Title: Homo sapiens IPO5 – Importin-5 [O00410] (entries 1 to 247 of 1238)

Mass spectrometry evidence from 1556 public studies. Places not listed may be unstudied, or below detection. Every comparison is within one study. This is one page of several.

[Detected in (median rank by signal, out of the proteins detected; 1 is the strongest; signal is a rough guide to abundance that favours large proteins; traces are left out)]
  cultured breast cell line | #14 of 6900 (1 study)
  RC-K8 cells | #43 of 7800 (1 study)
  Ewing sarcoma xenograft tumors (Homo sapiens with Mus musculus) | #40 of 5600 (1 study)
  JJN-3 cells | #50 of 8400 (1 study)
  D283 Med cells | #57 of 9600 (1 study)
  OCI-Ly1 cells | #56 of 7900 (1 study)
  PL-21 cells | #58 of 5700 (1 study)
  A673 cells | #60 of 5900 (2 studies, 50 to 71)
  naive pluripotent stem cells | #52 of 4300 (1 study)
  HFFF-TERT fibroblasts (Homo sapiens with human cytomegalovirus) | #62 of 5800 (1 study)
  SaOS-2 cells | #69 of 7000 (1 study)
  OVCAR-8 cells | #67 of 6000 (3 studies, 24 to 200)
  1321N1 cells | #97 of 11000 (1 study)
  Patu-T cells | #53 of 2800 (1 study)
  SNU-C5 cells (Homo sapiens with Escherichia coli) | #100 of 9100 (1 study)
  SW1990 cells | #91 of 7000 (1 study)
  SNU-C5 cells | #99 of 8000 (1 study)
  NALM-6 cells | #100 of 8100 (1 study)
  LM2 cells | #100 of 7400 (1 study)
  MDA-MB-231-LM2 cells | #93 of 5600 (1 study)
  lymphoblastoid cells | #77 of 3600 (2 studies, 73 to 81)
  bladder cancer cell lines | #90 of 4900 (1 study)
  differentiated neural progenitor cells | #100 of 5900 (1 study)
  ovarian clear cell carcinoma cells | #110 of 6100 (1 study)
  fibroblasts (Homo sapiens with Murine respirovirus) | #120 of 7300 (1 study)
  NCI-H1568 cells | #120 of 7200 (1 study)
  iPSC-derived neuronal cells | #130 of 7600 (1 study)
  HEL92.1.7 cells | #110 of 5800 (1 study)
  RS4;11 cells | #110 of 5800 (1 study)
  bone marrow stromal stem cells | #91 of 3700 (1 study)
  HFFF-TERT fibroblasts (Homo sapiens with Vaccinia virus) | #130 of 6900 (2 studies, 120 to 130)
  HFFF-TERT fibroblasts | #130 of 6900 (2 studies, 120 to 130)
  MRC-5 cells (Homo sapiens with Simian adenovirus Y25 with Severe acute respiratory syndrome coronavirus 2) | #120 of 5900 (1 study)
  PLB-985 cells | #120 of 5900 (1 study)
  A1847 cells | #100 of 4400 (1 study)
  WPMY-1 cells | #86 of 3100 (1 study)
  endothelial cells | #100 of 4300 (1 study)
  NT2-D1 cells | #120 of 4800 (1 study)
  A549 cells (Homo sapiens with Simian adenovirus Y25 with Severe acute respiratory syndrome coronavirus 2) | #130 of 6400 (1 study)
  UM-UC-3 cells | #110 of 4100 (2 studies, 90 to 130)
  fibroblasts (Homo sapiens with human cytomegalovirus) | #140 of 6600 (1 study)
  MM6 cells | #130 of 5900 (1 study)
  MKN cells | #81 of 2200 (1 study)
  low-grade serous ovarian cancer cells | #100 of 3400 (1 study)
  hTERT RPE-1 cells | #150 of 7100 (3 studies, 56 to 220)
  MOLT-4 cells | #130 of 5600 (2 studies, 99 to 170)
  K029A cells | #150 of 6600 (1 study)
  KG-1a cells | #140 of 6000 (1 study)
  GP2d cells | #140 of 6200 (1 study)
  KG-1 cells | #140 of 6000 (1 study)
  U1 cells (Homo sapiens with Human immunodeficiency virus 1) | #150 of 6400 (1 study)
  1BR3-hTERT cells | #160 of 7400 (1 study)
  EGI-1 cells | #140 of 5800 (1 study)
  HFFF-TERT fibroblasts (Homo sapiens with Human betaherpesvirus 5) | #160 of 7000 (2 studies)
  A549-hACE2 cells (Homo sapiens with Severe acute respiratory syndrome coronavirus 2) | #150 of 6700 (1 study)
  SET-2 cells | #150 of 5900 (1 study)
  iPSC-derived myoblasts | #150 of 5700 (1 study)
  mammary epithelial and breast cancer cell lines | #130 of 4300 (1 study)
  embryonic stem cells | #170 of 7100 (6 studies, 140 to 1100)
  HEK293T cells (Homo sapiens with Severe acute respiratory syndrome coronavirus 2) | #150 of 5200 (1 study)
  SD-1 cells | #160 of 5700 (1 study)
  A549-hACE2 cells | #170 of 6700 (1 study)
  MDA-MB-468 cells | #160 of 5600 (5 studies, 100 to 240)
  ML-2 cells | #160 of 5800 (1 study)
  HFF cells infected with parasites (Toxoplasma gondii with Homo sapiens) | #140 of 4000 (1 study)
  SIG-M5 cells | #160 of 5800 (1 study)
  UT-7 cells | #170 of 5900 (1 study)
  LS1034 cells | #190 of 7900 (1 study)
  MRC-5 cells | #130 of 3500 (3 studies, 86 to 610)
  KBM-7 cells | #190 of 7500 (1 study)
  BJ-5ta cells | #180 of 6400 (1 study)
  SQ20B cells | #130 of 3200 (1 study)
  LOUCY cells | #140 of 3600 (1 study)
  iPSC-derived neural cells | #210 of 8300 (1 study)
  A549 cells (Homo sapiens with Human adenovirus C serotype 5) | #180 of 5600 (1 study)
  C-28/I2 cells | #150 of 3800 (1 study)
  cervical squamous cell carcinoma cells | #190 of 6300 (1 study)
  renal proximal tubular epithelial cells (Homo sapiens with BK polyomavirus) | #210 of 7500 (1 study)
  LUHMES cells | #160 of 4700 (2 studies, 86 to 240)
  HFE cells | #98 of 1700 (1 study)
  bone marrow reticulocytes | #100 of 1700 (1 study)
  Mono-Mac-6 cells | #190 of 6000 (1 study)
  SKM-1 cells | #190 of 6000 (1 study)
  internal thoracic artery endothelial cells | #130 of 3000 (1 study)
  SCC13 cells | #160 of 4400 (1 study)
  HFFF2 cells | #200 of 6700 (1 study)
  HFFF2 cells (Homo sapiens with Human betaherpesvirus 5) | #210 of 6800 (1 study)
  SW1463 cells | #240 of 8600 (1 study)
  embryoid bodies | #220 of 7200 (1 study)
  SiHa cells (Homo sapiens with Human papillomavirus type 16) | #160 of 3900 (1 study)
  U937 cells | #190 of 5400 (6 studies, 94 to 260)
  meibomian gland carcinoma cells | #160 of 3800 (1 study)
  NCI-H660 cells | #250 of 9500 (1 study)
  SW620 cells | #190 of 5000 (6 studies, 120 to 560)
  neural stem cell spheroids | #140 of 2600 (1 study)
  92-1 cells | #140 of 2900 (1 study)
  renal proximal tubular epithelial cells | #230 of 7500 (1 study)
  SUIT-2.028 cells | #110 of 1700 (1 study)
  HepAD38 cells | #180 of 4400 (1 study)
  TIG-3 cells | #220 of 6700 (1 study)
  PC-3 cells | #210 of 5800 (10 studies, middle half 140 to 300)
  293T cells (Homo sapiens with Severe acute respiratory syndrome coronavirus 2) | #240 of 7600 (1 study)
  iPS cells | #160 of 3400 (5 studies, 79 to 370)
  iPSC-derived cardiomyocyte differentiation culture | #180 of 4400 (1 study)
  293T cells | #200 of 5400 (2 studies, 160 to 250)
  LS180 cells | #300 of 11000 (1 study)
  osteoblasts | #240 of 7100 (1 study)
  A549 cells (Homo sapiens with Influenza B virus) | #210 of 5300 (1 study)
  Tig120 fibroblasts | #170 of 3500 (1 study)
  MKN45 cells | #140 of 2400 (1 study)
  ChiPS4 cells | #180 of 3900 (1 study)
  Flp-In 293 cells | #260 of 7700 (1 study)
  stem cell-derived cerebral organoids | #220 of 5600 (1 study)
  triple-negative breast cancer cells | #140 of 2300 (1 study)
  GSC456 glioblastoma stem cells | #250 of 7000 (1 study)
  HPB-ALL cells | #170 of 3200 (1 study)
  BJ fibroblasts | #150 of 2500 (1 study)
  iPSC-derived astrocytes (Homo sapiens with JC polyomavirus) | #270 of 7600 (1 study)
  LPS141 cells | #280 of 8200 (1 study)
  mesangial cells | #260 of 6800 (1 study)
  EOL-1 cells | #240 of 5900 (1 study)
  HPAC cells | #210 of 4300 (2 studies, 150 to 260)
  PEER cells | #180 of 3400 (1 study)
  SK-MEL-147 cells | #280 of 8000 (1 study)
  myospheres | #160 of 2500 (1 study)
  OECM-1 cells | #260 of 6700 (1 study)
  HCT116 cells | #240 of 5400 (32 studies, middle half 190 to 320)
  retinal pigment epithelium | #270 of 7100 (1 study)
  pluripotent stem cell-derived neurons | #200 of 4100 (1 study)
  urothelial cells | #280 of 7500 (1 study)
  SW480 and SW620 cells | #200 of 3700 (1 study)
  induced pluripotent stem cells | #270 of 7000 (20 studies, middle half 190 to 330)
  143B cells | #220 of 4500 (1 study)
  HFF-1 cells (Homo sapiens with Human betaherpesvirus 5) | #230 of 5100 (1 study)
  CHLA-266 cells | #170 of 2700 (1 study)
  TEX cells | #270 of 6800 (1 study)
  lentoid bodies | #300 of 8700 (1 study)
  H9 embryonic stem cells | #220 of 4600 (1 study)
  DLD-1 cells | #200 of 3800 (9 studies, middle half 170 to 250)
  VM-Cub-1 cells | #160 of 2400 (1 study)
  urothelial cells (Homo sapiens with BK polyomavirus) | #290 of 7500 (1 study)
  SCaBER cells | #240 of 5400 (1 study)
  cultured cancer cells | #300 of 8300 (1 study)
  N/TERT keratinocytes | #230 of 4700 (1 study)
  dermal microvascular endothelial cells | #280 of 6700 (2 studies, 240 to 310)
  pluripotent stem cells | #260 of 5600 (1 study)
  ME-1 cells | #260 of 5800 (1 study)
  OCI-AML5 cells | #260 of 5900 (1 study)
  HL-60 cells | #230 of 4600 (6 studies, 62 to 640)
  neural stem cells | #320 of 8400 (2 studies)
  skeletal muscle myotubes | #200 of 3400 (2 studies, 38 to 370)
  H226 cells | #200 of 3100 (1 study)
  fibroblasts | #270 of 5700 (6 studies, 130 to 790)
  reticulocytes | #120 of 1200 (1 study)
  kidney tubular epithelial cells | #340 of 9200 (1 study)
  lymphoma cell lines | #340 of 9100 (1 study)
  cortical organoids | #250 of 4800 (5 studies, 150 to 510)
  HEK293 Flp-In cells | #330 of 8400 (1 study)
  HEK293T cells | #250 of 4900 (49 studies, middle half 190 to 400)
  KYSE-270 cells | #330 of 8300 (1 study)
  Kasumi-1 cells | #240 of 4500 (3 studies, 240 to 520)
  RPE1 cells | #200 of 3000 (5 studies, 100 to 680)
  T-REx-293 cells | #310 of 7100 (2 studies, 140 to 480)
  dental pulp stem cells | #240 of 4400 (1 study)
  cancer cell lines | #310 of 6900 (2 studies, 72 to 550)
  A-498 cells | #270 of 5300 (2 studies, 230 to 310)
  NCI-H929 cells | #340 of 8500 (1 study)
  BLM cells | #330 of 7700 (1 study)
  iPSC-derived cardiac cells | #310 of 6800 (1 study)
  CHME3 cells | #230 of 3800 (1 study)
  PC-3 and PC-3M cells | #190 of 2600 (1 study)
  cancer-associated fibroblasts | #310 of 6700 (2 studies, 95 to 530)
  CCRF-CEM cells | #230 of 3600 (1 study)
  HAP1 cells | #320 of 7000 (12 studies, middle half 220 to 390)
  H4 neuroglioma cells | #230 of 3500 (1 study)
  SUIT-2 cells | #190 of 2500 (1 study)
  SW480 cells | #310 of 6500 (9 studies, middle half 280 to 560)
  NCI-H1650 cells | #220 of 3300 (1 study)
  HPNE cells | #280 of 4900 (1 study)
  SKOV3-IP1 cells | #310 of 6300 (1 study)
  MM.1S cells | #300 of 5600 (8 studies, middle half 240 to 350)
  A375 cells | #290 of 5500 (15 studies, middle half 240 to 380)
  U-87 MG cells | #290 of 5200 (4 studies, 210 to 340)
  BT-549 cells | #310 of 5900 (4 studies, 200 to 440)
  cultured adipocytes | #320 of 6000 (1 study)
  KARPAS-45 cells | #240 of 3400 (1 study)
  urothelial tumor cells | #250 of 3700 (1 study)
  ALL-SIL cells | #240 of 3300 (1 study)
  premotor cortex | #250 of 3700 (1 study)
  placenta barrier model | #350 of 7000 (1 study)
  HT-1080 cells | #290 of 5000 (5 studies, 240 to 860)
  HUVEC-CS cells | #320 of 5900 (1 study)
  WM239A cells | #350 of 7200 (1 study)
  Caco-2 cells (Homo sapiens with Severe acute respiratory syndrome coronavirus 2) | #300 of 5100 (4 studies, 220 to 460)
  HFE145 cells | #200 of 2400 (1 study)
  Hep3B2.1-7 cells | #340 of 6600 (1 study)
  NCM460 cells | #160 of 1300 (1 study)
  MKL-1 cells (Homo sapiens with Merkel cell polyomavirus) | #270 of 3900 (1 study)
  ACHN cells | #250 of 3400 (1 study)
  testis | #270 of 3900 (2 studies, 99 to 440)
  lens | #130 of 880 (2 studies, 93 to 160)
  COR-L24 cells | #400 of 8500 (1 study)
  Jurkat cells | #330 of 5600 (19 studies, middle half 260 to 500)
  PSN1 cells | #410 of 8900 (1 study)
  adipose-derived stem cells | #240 of 3100 (1 study)
  intestinal epithelial cell monolayers | #330 of 5500 (1 study)
  HLE-B3 cells | #300 of 4600 (1 study)
  RERF-LC-KJ cells | #250 of 3300 (1 study)
  SU.86.86 cells | #400 of 7900 (1 study)
  UPMM3 cells | #250 of 3200 (1 study)
  glioma stem cells | #380 of 7000 (3 studies, 360 to 470)
  SCC61 cells | #260 of 3300 (1 study)
  Expi293F cells | #260 of 3400 (1 study)
  LN-229 cells | #200 of 2000 (2 studies)
  AsPC-1 cells | #280 of 4000 (3 studies, 280 to 600)
  NB1 cells | #410 of 8300 (2 studies, 320 to 510)
  hepatic stellate cells | #360 of 6400 (1 study)
  brown adipocytes | #250 of 3100 (1 study)
  UPMM2 cells | #250 of 3000 (1 study)
  ACH-3P cells | #230 of 2600 (1 study)
  tumor pericytes | #340 of 5600 (1 study)
  HSMM-C3 cells | #290 of 4100 (1 study)
  SeAx cells | #270 of 3500 (1 study)
  P12-ICHIKAWA cells | #270 of 3300 (1 study)
  glioblastoma stem cells | #260 of 2900 (2 studies, 210 to 300)
  MOLT-16 cells | #280 of 3400 (1 study)
  MelJuSo cells | #340 of 5000 (2 studies)
  high-grade glioma | #280 of 3500 (2 studies, 240 to 330)
  GAMG cells | #400 of 7000 (2 studies, 340 to 460)
  MOLM-13 cells | #340 of 4800 (4 studies, 130 to 510)
  HEK293 cells | #360 of 5400 (51 studies, middle half 190 to 550)
  liver sinusoidal endothelial cells | #400 of 6800 (1 study)
  Huh-7 Lunet cells | #250 of 2700 (1 study)
  DU145 cells | #390 of 6200 (2 studies, 290 to 480)
  KGN cells | #310 of 4100 (3 studies, 140 to 400)
  stem cell-derived cardiomyocyte aggregates | #310 of 4000 (1 study)
  neuroblastoma cells | #260 of 2700 (2 studies, 210 to 300)
  cerebral organoids | #360 of 5400 (9 studies, middle half 250 to 630)
  trophoblast stem cells | #360 of 5200 (2 studies, 91 to 620)
  OKF6/TERT1 cells | #320 of 4100 (1 study)
  HSB-2 cells | #280 of 3300 (1 study)
  H4 cells | #350 of 5100 (1 study)
  SGBS preadipocytes | #250 of 2600 (1 study)
  HBEC3-KT cells | #340 of 4600 (1 study)
  HPDE cells | #250 of 2500 (1 study)
  SW48 cells | #290 of 3400 (1 study)
  medulloblastoma | #440 of 7700 (2 studies, 310 to 570)